Lnpk, Endoplasmic reticulum junction formation protein lunapark in Drosophila melanogaster

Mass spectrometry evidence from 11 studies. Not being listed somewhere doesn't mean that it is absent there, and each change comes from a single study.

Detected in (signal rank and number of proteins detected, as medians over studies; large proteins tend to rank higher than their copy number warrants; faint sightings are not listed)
- testis [rank 780 of 5700 (1 study)]
- prepupa [rank 1100 of 6900 (1 study)]
- whole body [rank 1300 of 4300 (2 studies, 1000 to 1600)]
- larva [rank 1500 of 5100 (2 studies, 1300 to 1700)]
- flight muscle [rank 1400 of 2200 (1 study)]
- head [rank 2300 of 5800 (2 studies, 1800 to 2800)]

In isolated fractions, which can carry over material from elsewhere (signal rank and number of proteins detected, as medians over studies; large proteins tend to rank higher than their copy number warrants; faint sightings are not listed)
- L2-4 cells, final pellet [rank 650 of 3300 (1 study)]
- S2 cells, lipid droplets [rank 820 of 4100 (1 study)]

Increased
- indirect flight muscles of adult Drosophila melanogaster; salm knockdown vs wild type: 2.6-fold (n=2)

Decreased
- fat body of third instar Drosophila melanogaster larvae; POLγ exonuclease-deficient mtDNA mutator vs tamas wild-type control: 2.2-fold (n=4)
- dissected guts of adult male Drosophila melanogaster; P. entomophila infection (6 h) vs uninfected: 1.5-fold (n=5)

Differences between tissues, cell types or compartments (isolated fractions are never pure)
- Drosophila melanogaster; jump muscle vs flight muscle: 5.5-fold higher (n=2)